# HRG (Histidine-rich glycoprotein), Bos taurus

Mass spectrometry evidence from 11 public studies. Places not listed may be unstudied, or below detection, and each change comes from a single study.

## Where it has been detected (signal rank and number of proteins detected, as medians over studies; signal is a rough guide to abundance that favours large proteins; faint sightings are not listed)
  blood plasma | no. 63 of 180 (1 study)
  vitreous humor | no. 170 of 1200 (1 study)
  corpus luteum | no. 250 of 1700 (1 study)
  blood serum | no. 120 of 400 (1 study)
  milk | no. 240 of 410 (1 study)
  anterior pituitary | no. 800 of 3800 (1 study)
  milk (Bos mutus with Bos taurus) | no. 270 of 410 (1 study)
  submandibular gland | no. 750 of 3100 (1 study)
  testis | no. 1100 of 4400 (1 study)

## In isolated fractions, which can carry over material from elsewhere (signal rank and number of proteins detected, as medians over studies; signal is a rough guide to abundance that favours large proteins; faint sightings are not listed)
  endometrium, decellularized extracellular matrix | no. 100 of 1900 (1 study)
  ovarian medulla, decellularized extracellular matrix | no. 140 of 2200 (1 study)
  fetal bovine serum, small extracellular vesicles | no. 83 of 800 (1 study)
  blood serum, filter-retained particles | no. 110 of 1100 (1 study)
  vitreous humor, extracellular vesicles | no. 130 of 970 (1 study)
  ovarian cortex, decellularized extracellular matrix | no. 180 of 1900 (1 study)
  oviduct, decellularized extracellular matrix | no. 250 of 2500 (1 study)

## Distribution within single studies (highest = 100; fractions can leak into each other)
  ovarian medulla decellularized extracellular matrix 100, endometrium decellularized extracellular matrix 82, ovarian cortex decellularized extracellular matrix 50, oviduct decellularized extracellular matrix 38
  ovarian medulla decellularized extracellular matrix 100, endometrium decellularized extracellular matrix 91, ovarian cortex decellularized extracellular matrix 58, oviduct decellularized extracellular matrix 37

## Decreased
  estrous cycle day 8-12 vs day 5-7, in corpus luteum of German Fleckvieh dairy cows: 2× (n=8)
  pregnancy month >7 vs month 1-2, in corpus luteum of German Fleckvieh dairy cows: 1.6× (n=8)
  heat inactivation after EV depletion vs no heat inactivation, in small extracellular vesicles isolated by ultracentrifugation from foetal bovine serum: 3.1× (n=3)
  heat inactivation after EV depletion vs heat inactivation before EV depletion, in small extracellular vesicles isolated by ultracentrifugation from foetal bovine serum: 1.9× (n=3)

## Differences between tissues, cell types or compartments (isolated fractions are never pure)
  endometrium vs oviduct, in Bos taurus decellularized extracellular matrix: 2× higher (n=10)
  ovarian cortex vs ovarian medulla, in Bos taurus decellularized extracellular matrix: 1.7× lower (n=10)